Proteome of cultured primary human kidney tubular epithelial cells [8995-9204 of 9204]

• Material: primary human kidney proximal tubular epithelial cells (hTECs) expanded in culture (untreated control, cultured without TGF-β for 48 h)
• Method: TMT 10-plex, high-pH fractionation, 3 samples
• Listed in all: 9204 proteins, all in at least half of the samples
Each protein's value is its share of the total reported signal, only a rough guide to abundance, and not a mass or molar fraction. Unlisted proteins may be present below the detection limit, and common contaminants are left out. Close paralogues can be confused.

• ZBTB43, Zinc finger and BTB domain-containing protein 43	1.2 ppm
• ZNF646, Zinc finger protein 646	1.2 ppm
• AFF1, AF4/FMR2 family member 1	1.2 ppm
• HERPUD2, Homocysteine-responsive endoplasmic reticulum-resident ubiquitin-like domain member 2 protein	1.2 ppm
• SRSF12, Serine/arginine-rich splicing factor 12	1.2 ppm
• HVCN1, Voltage-gated hydrogen channel 1	1.2 ppm
• FMO3, Flavin-containing monooxygenase 3	1.2 ppm
• GDF6, Growth/differentiation factor 6	1.2 ppm
• SLC25A21, Mitochondrial 2-oxodicarboxylate carrier	1.2 ppm
• ZNF3, Zinc finger protein 3	1.2 ppm
• UMAD1, UBAP1-MVB12-associated (UMA)-domain containing protein 1	1.2 ppm
• JOSD1, Josephin-1	1.2 ppm
• THAP11, THAP domain-containing protein 11	1.2 ppm
• ATP6V0D2, V-type proton ATPase subunit d 2	1.2 ppm
• KLF3, Krueppel-like factor 3	1.2 ppm
• DDX11, ATP-dependent DNA helicase DDX11	1.2 ppm
• LMBR1L, Protein LMBR1L	1.2 ppm
• SPRED2, Sprouty-related, EVH1 domain-containing protein 2	1.2 ppm
• SLC7A7, Y+L amino acid transporter 1	1.1 ppm
• TXNDC16, Thioredoxin domain-containing protein 16	1.1 ppm
• TMC6, Transmembrane channel-like protein 6	1.1 ppm
• PLXNA2, Plexin-A2	1.1 ppm
• PER1, Period circadian protein homolog 1	1.1 ppm
• SRSF8, Serine/arginine-rich splicing factor 8	1.1 ppm
• BACE2, Beta-secretase 2	1.1 ppm
• IMPG2, Interphotoreceptor matrix proteoglycan 2	1.1 ppm
• FRMD3, FERM domain-containing protein 3	1.1 ppm
• ZNF511, Zinc finger protein 511	1.1 ppm
• ZNF577, Zinc finger protein 577	1.1 ppm
• DNAJC14, DnaJ homolog subfamily C member 14	1.1 ppm
• TNRC6C, Trinucleotide repeat-containing gene 6C protein	1.1 ppm
• VEGFC, Vascular endothelial growth factor C	1.1 ppm
• GKAP1, G kinase-anchoring protein 1	1.1 ppm
• ARHGEF9, Cdc42 guanine nucleotide exchange factor (GEF) 9, isoform CRA_c	1.1 ppm
• OSBP2, Oxysterol-binding protein	1.1 ppm
• SLC7A6, Y+L amino acid transporter 2	1.1 ppm
• CNTROB, Centrobin	1.1 ppm
• ZNF691, Zinc finger protein 691	1.1 ppm
• PACRGL, PACRG-like protein	1.1 ppm
• ALG10, Dol-P-Glc:Glc(2)Man(9)GlcNAc(2)-PP-Dol alpha-1,2-glucosyltransferase	1.1 ppm
• MVB12B, Multivesicular body subunit 12B	1.1 ppm
• NXPE3, NXPE family member 3	1 ppm
• NTAQ1, Protein N-terminal glutamine amidohydrolase	1 ppm
• PAQR7, Membrane progestin receptor alpha	1 ppm
• PCED1B, PC-esterase domain-containing protein 1B	1 ppm
• PPIAL4A, Peptidyl-prolyl cis-trans isomerase A-like 4A	1 ppm
• LRIG1, Leucine-rich repeats and immunoglobulin-like domains protein 1	1 ppm
• SPTB, Spectrin beta chain, erythrocytic	1 ppm
• NCALD, Neurocalcin-delta	1 ppm
• HNRNPA1L2, Heterogeneous nuclear ribonucleoprotein A1-like 2	1 ppm
• GRK5, G protein-coupled receptor kinase 5	1 ppm
• BCORL1, BCL-6 corepressor-like protein 1	1 ppm
• CYP7B1, Cytochrome P450 7B1	1 ppm
• PHC1, Polyhomeotic-like protein 1	1 ppm
• SAC3D1, SAC3 domain-containing protein 1	1 ppm
• ADHFE1, Hydroxyacid-oxoacid transhydrogenase, mitochondrial	1 ppm
• TACC3, Transforming acidic coiled-coil-containing protein 3	1 ppm
• HOXA5, Homeobox protein Hox-A5	1 ppm
• NFATC2IP, NFATC2-interacting protein	0.99 ppm
• LYSMD3, LysM and putative peptidoglycan-binding domain-containing protein 3	0.99 ppm
• PACC1, Proton-activated chloride channel	0.99 ppm
• SP2, Transcription factor Sp2	0.98 ppm
• B3GALT2, Beta-1,3-galactosyltransferase 2	0.98 ppm
• ZSCAN2, Zinc finger and SCAN domain-containing protein 2	0.98 ppm
• EGR1, Early growth response protein 1	0.98 ppm
• UTY, Histone demethylase UTY	0.97 ppm
• ALDH1L1, Cytosolic 10-formyltetrahydrofolate dehydrogenase	0.97 ppm
• DMTF1, Cyclin-D-binding Myb-like transcription factor 1	0.97 ppm
• HSP90AA5P, Putative heat shock protein HSP 90-alpha A5	0.96 ppm
• TCTN3, Tectonic-3	0.96 ppm
• PLEKHN1, Pleckstrin homology domain-containing family N member 1	0.95 ppm
• KDM5D, Lysine-specific demethylase 5D	0.95 ppm
• HECA, Headcase protein homolog	0.95 ppm
• MICB, MHC class I polypeptide-related sequence B	0.94 ppm
• PPIAL4G, Peptidyl-prolyl cis-trans isomerase A-like 4G	0.94 ppm
• ST6GALNAC4, Alpha-N-acetyl-neuraminyl-2,3-beta-galactosyl-1,3-N-acetyl-galactosaminide alpha-2,6-sialyltransferase	0.93 ppm
• RNF150, RING finger protein 150	0.93 ppm
• GAREM1, GRB2-associated and regulator of MAPK protein 1	0.93 ppm
• PLEKHG5, Pleckstrin homology domain-containing family G member 5	0.92 ppm
• TBL1Y, F-box-like/WD repeat-containing protein TBL1Y	0.92 ppm
• LRRC49, Leucine-rich repeat-containing protein 49	0.91 ppm
• KLF6, Krueppel-like factor 6	0.91 ppm
• ETAA1, Ewing's tumor-associated antigen 1	0.91 ppm
• ASPA, Aspartoacylase	0.9 ppm
• BTN2A2, Butyrophilin subfamily 2 member A2	0.9 ppm
• THSD1, Thrombospondin type-1 domain-containing protein 1	0.9 ppm
• DEDD, Death effector domain containing, isoform CRA_b	0.9 ppm
• KBTBD7, Kelch repeat and BTB domain-containing protein 7	0.9 ppm
• BNC2, Zinc finger protein basonuclin-2	0.89 ppm
• SHPRH, E3 ubiquitin-protein ligase SHPRH	0.88 ppm
• NEBL, Nebulette	0.88 ppm
• REPS2, RalBP1-associated Eps domain-containing protein 2	0.87 ppm
• ZNF160, Zinc finger protein 160	0.87 ppm
• LRRC8B, Volume-regulated anion channel subunit LRRC8B	0.86 ppm
• R3HDM4, R3H domain-containing protein 4	0.86 ppm
• MMP7, Matrilysin	0.85 ppm
• FAHD2B, Oxaloacetate tautomerase FAHD2B, mitochondrial	0.85 ppm
• SLC4A11, Solute carrier family 4 member 11	0.84 ppm
• PIGM, GPI alpha-1,4-mannosyltransferase I, catalytic subunit	0.84 ppm
• ACCS, 1-aminocyclopropane-1-carboxylate synthase-like protein 1	0.83 ppm
• RPS6KA6, Ribosomal protein S6 kinase alpha-6	0.83 ppm
• DNLZ, DNL-type zinc finger protein	0.83 ppm
• C3orf52, TPA-induced transmembrane protein	0.82 ppm
• GIPC2, PDZ domain-containing protein GIPC2	0.82 ppm
• TUBB1, Tubulin beta-1 chain	0.82 ppm
• PDGFA, Platelet-derived growth factor subunit A	0.81 ppm
• RNF24, RING finger protein 24	0.81 ppm
• ZNF490, Zinc finger protein 490	0.8 ppm
• PKLR, Pyruvate kinase PKLR	0.8 ppm
• P3R3URF-PIK3R3, Phosphatidylinositol 3-kinase regulatory subunit gamma	0.8 ppm
• MT1A, Metallothionein-1A	0.79 ppm
• ATP6V1G2, V-type proton ATPase subunit G 2	0.79 ppm
• ZNF317, Zinc finger protein 317	0.78 ppm
• TESC, Calcineurin B homologous protein 3	0.78 ppm
• PKIA, cAMP-dependent protein kinase inhibitor alpha	0.78 ppm
• ZFP1, Zinc finger protein 1 homolog	0.77 ppm
• SLIT1, Slit homolog 1 protein	0.76 ppm
• PKD1, Polycystin-1	0.75 ppm
• MYO1A, Unconventional myosin-Ia	0.75 ppm
• MERTK, Tyrosine-protein kinase Mer	0.72 ppm
• IFT80, Intraflagellar transport protein 80 homolog	0.71 ppm
• ZNF776, Zinc finger protein 776	0.7 ppm
• ARHGEF35, Rho guanine nucleotide exchange factor 35	0.7 ppm
• SEC14L3, SEC14-like protein 3	0.68 ppm
• SDK1, Protein sidekick-1	0.68 ppm
• CREM, cAMP-responsive element modulator	0.67 ppm
• FAM134A, Protein FAM134A	0.67 ppm
• B4GALT2, Beta-1,4-galactosyltransferase 2	0.67 ppm
• ANXA8L1, Annexin	0.67 ppm
• MBLL, Muscleblind-like 2 (Drosophila), isoform CRA_b	0.66 ppm
• VMAC, Vimentin-type intermediate filament-associated coiled-coil protein	0.66 ppm
• PPIAL4H, Peptidyl-prolyl cis-trans isomerase A-like 4H	0.66 ppm
• FOXS1, Forkhead box protein S1	0.66 ppm
• ZNF248, Zinc finger protein 248	0.66 ppm
• M0R1G4, Uncharacterized protein ENSP00000471857	0.66 ppm
• MAMDC2, MAM domain-containing protein 2	0.65 ppm
• LATS2, Serine/threonine-protein kinase LATS2	0.64 ppm
• FBN2, Fibrillin-2	0.64 ppm
• KIAA1586, E3 SUMO-protein ligase KIAA1586	0.63 ppm
• RNF145, RING finger protein 145	0.62 ppm
• GUCY1A1, Guanylate cyclase soluble subunit alpha-1	0.62 ppm
• GALNT18, Polypeptide N-acetylgalactosaminyltransferase 18	0.61 ppm
• F2RL1, Proteinase-activated receptor 2	0.61 ppm
• CDYL2, Chromodomain Y-like protein 2	0.61 ppm
• ZNF557, Zinc finger protein 557	0.61 ppm
• ZNF324, Zinc finger protein 324A	0.61 ppm
• C1QTNF6, Complement C1q tumor necrosis factor-related protein 6	0.6 ppm
• SH3BGR, SH3 domain-binding glutamic acid-rich protein	0.6 ppm
• SMAD7, Mothers against decapentaplegic homolog 7	0.6 ppm
• RAB19, Ras-related protein Rab-19	0.59 ppm
• LDHD, Probable D-lactate dehydrogenase, mitochondrial	0.58 ppm
• JAZF1, Juxtaposed with another zinc finger protein 1	0.57 ppm
• SENP7, Sentrin-specific protease 7	0.57 ppm
• TBC1D8, TBC1 domain family member 8	0.57 ppm
• AADAT, Kynurenine/alpha-aminoadipate aminotransferase, mitochondrial	0.56 ppm
• GUCY2C, Guanylyl cyclase C	0.56 ppm
• DGKD, Diacylglycerol kinase delta	0.55 ppm
• PAX2, Paired box protein Pax-2	0.55 ppm
• ZCCHC14, Zinc finger CCHC domain-containing protein 14	0.54 ppm
• POLM, DNA-directed DNA/RNA polymerase mu	0.54 ppm
• ZNF395, Zinc finger protein 395	0.52 ppm
• SGMS1, Phosphatidylcholine:ceramide cholinephosphotransferase 1	0.51 ppm
• JRKL, Jerky protein homolog-like	0.51 ppm
• PRADC1, Protease-associated domain-containing protein 1	0.51 ppm
• LOXL1, Lysyl oxidase homolog 1	0.51 ppm
• PRR11, Proline-rich protein 11	0.5 ppm
• LPHN3, Latrophilin-3	0.49 ppm
• FAT3, Protocadherin Fat 3	0.48 ppm
• MYO1G, Unconventional myosin-Ig	0.48 ppm
• ADAMTS7, A disintegrin and metalloproteinase with thrombospondin motifs 7	0.47 ppm
• HAPLN3, Hyaluronan and proteoglycan link protein 3	0.47 ppm
• RAB3IL1, Guanine nucleotide exchange factor for Rab-3A	0.47 ppm
• HSPA6, Heat shock 70 kDa protein 6	0.45 ppm
• ZIM3, Zinc finger imprinted 3	0.45 ppm
• FANCF, Fanconi anemia group F protein	0.45 ppm
• HERC3, Probable E3 ubiquitin-protein ligase HERC3	0.43 ppm
• FOXC1, Forkhead box protein C1	0.42 ppm
• COQ3, Ubiquinone biosynthesis O-methyltransferase, mitochondrial	0.42 ppm
• LEPR, Leptin receptor	0.42 ppm
• RNF19B, E3 ubiquitin-protein ligase RNF19B	0.4 ppm
• KCTD7, BTB/POZ domain-containing protein KCTD7	0.38 ppm
• RAB9B, Ras-related protein Rab-9B	0.38 ppm
• KLHL17, Kelch-like protein 17	0.37 ppm
• EPSTI1, Epithelial-stromal interaction protein 1	0.37 ppm
• CD200, OX-2 membrane glycoprotein	0.37 ppm
• CERK, Ceramide kinase	0.36 ppm
• SIRPB1, Signal-regulatory protein beta-1	0.35 ppm
• PRR5, Proline-rich protein 5	0.35 ppm
• SIMC1, SUMO-interacting motif-containing protein 1	0.34 ppm
• MTSS2, Protein MTSS 2	0.34 ppm
• DMGDH, Dimethylglycine dehydrogenase, mitochondrial	0.34 ppm
• CXCL12, Stromal cell-derived factor 1	0.33 ppm
• RGS17, Regulator of G-protein signaling 17	0.33 ppm
• ACTG1, Actin, cytoplasmic 2	0.33 ppm
• CYS1, Cystin-1	0.31 ppm
• PAGR1, PAXIP1-associated glutamate-rich protein 1	0.3 ppm
• CABLES2, CDK5 and ABL1 enzyme substrate 2	0.29 ppm
• SEPT10, Septin-10	0.29 ppm
• HAPSTR1, HUWE1-associated protein modifying stress responses 1	0.29 ppm
• CRMP1, Dihydropyrimidinase-related protein 1	0.29 ppm
• MT1L, Metallothionein-1L	0.28 ppm
• SINHCAF, SIN3-HDAC complex-associated factor	0.26 ppm
• KCTD11, BTB/POZ domain-containing protein KCTD11	0.25 ppm
• NOTCH2NLR, Notch homolog 2 N-terminal-like protein R	0.25 ppm
• HYAL2, Hyaluronidase-2	0.23 ppm
• PDGFB, Platelet-derived growth factor subunit B	0.22 ppm
• BCAS4, Breast carcinoma-amplified sequence 4	0.21 ppm
• RAD54B, DNA repair and recombination protein RAD54B	0.2 ppm
• FIGNL1, Fidgetin-like protein 1	0.2 ppm
• RHOJ, Rho-related GTP-binding protein RhoJ	0.18 ppm